**Ras-related protein Rab-25 (RAB25) in Canis lupus**

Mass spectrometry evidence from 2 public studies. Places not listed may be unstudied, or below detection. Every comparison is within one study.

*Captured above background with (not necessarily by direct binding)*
• claudin 10b pull-down vs GFP alone [anti-GFP pull-downs from MDCK-C7 cells expressing tagged human claudins or GFP]: 5.4-fold (n=4)
• claudin 12 pull-down vs GFP alone [anti-GFP pull-downs from MDCK-C7 cells expressing tagged human claudins or GFP]: 4.9-fold (n=4)
• claudin 15 pull-down vs GFP alone [anti-GFP pull-downs from MDCK-C7 cells expressing tagged human claudins or GFP]: 2.7-fold (n=4)
• claudin 5 pull-down vs GFP alone [anti-GFP pull-downs from MDCK-C7 cells expressing tagged human claudins or GFP]: 2.8-fold (n=4)
• Pals1-APEX2-EGFP with H2O2 (0 min) vs no-peroxide control [streptavidin pull-downs of APEX2 proximity-labelled proteins from MDCK-II cells]: quantified only in Pals1 0 min (n=3)
• Pals1-APEX2-EGFP (0 min) vs NES-APEX2 control [streptavidin pull-downs of APEX2 proximity-labelled proteins from MDCK-II cells]: 8.6-fold (n=4)